**Norepinephrine**

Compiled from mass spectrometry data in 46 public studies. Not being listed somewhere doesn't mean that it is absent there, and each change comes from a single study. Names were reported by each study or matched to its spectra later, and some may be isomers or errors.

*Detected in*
* urine (Homo sapiens)	3 studies
* liver (Homo sapiens)	2 studies
* blood plasma (Homo sapiens)	2 studies
* left ventricle (Homo sapiens)	2 studies
* brain (Mus musculus)	2 studies
* liver (Mus musculus)	2 studies
* heart (Mus musculus)	2 studies
* whole animal (Aphaenogaster picea)	1 study
* uterine fluid (Bos taurus)	1 study
* plant tissue (Clematis chinensis)	1 study
* fruit (Eriobotrya japonica)	1 study
* blood serum (Homo sapiens)	1 study
* melanoma cells (Homo sapiens)	1 study
* muscle (Homo sapiens)	1 study
* thyroid (Homo sapiens)	1 study
* feces (Homo sapiens)	1 study
* HEK293T cells (Homo sapiens)	1 study
* right atrium (Homo sapiens)	1 study
* right ventricle (Homo sapiens)	1 study
* liver (Macaca fascicularis)	1 study
* hepatic portal vein serum (Macaca fascicularis)	1 study
* feces (Mus musculus)	1 study
* feces (Mus musculus with Bacteroides acidifaciens)	1 study
* feces (Mus musculus with Clostridia)	1 study
* feces (Mus musculus with Escherichia coli)	1 study
* blood plasma (Mus musculus)	1 study
* glioblastoma neurospheres (Mus musculus)	1 study
* quadriceps muscle (Mus musculus)	1 study
* feces (Mus musculus with Anaerostipes sp.)	1 study
* feces (Mus musculus with Citrobacter portucalensis)	1 study
* kidney (Mus musculus)	1 study
* brown adipose tissue (Mus musculus)	1 study
* macrophages (Mus musculus)	1 study
* macrophages (Mus musculus with Homo sapiens)	1 study
* peritoneal macrophages (Mus musculus)	1 study
* peritoneal macrophages (Mus musculus with Homo sapiens)	1 study
* cerebral cortex (Mus musculus)	1 study
* tumor-associated myeloid cells (Mus musculus)	1 study
* bone marrow-derived macrophages (Mus musculus)	1 study
* blood serum (Mus musculus)	1 study
* CD8+ T cells (Mus musculus)	1 study
* liver (Rattus norvegicus)	1 study
* urine (Rattus norvegicus)	1 study
* amniotic fluid (Rattus norvegicus)	1 study
* blood plasma (Rattus norvegicus)	1 study
* esophageal epithelium (Rattus norvegicus)	1 study
* blood plasma (Tamiasciurus hudsonicus)	1 study
* feces (microbial community with Homo sapiens)	1 study

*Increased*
* plasma of fasted young adult female mice of the Snell line | Snell dwarf vs normal | 2× (n=8)
* feces of weaned piglets | day 6 vs day -1 in sham-dosed controls | 4.4× (n=4)

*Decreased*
* feces of germ-free C57BL/6 mice | Bacteroides acidifaciens colonization vs germ-free | 1.8× (n=4)
* feces of germ-free C57BL/6 mice | Escherichia coli colonization vs germ-free | 1.7× (n=3)
* feces of adult male Swiss Webster mice | Citrobacter portucalensis mono-colonization vs germ-free | 2.3× (n=8)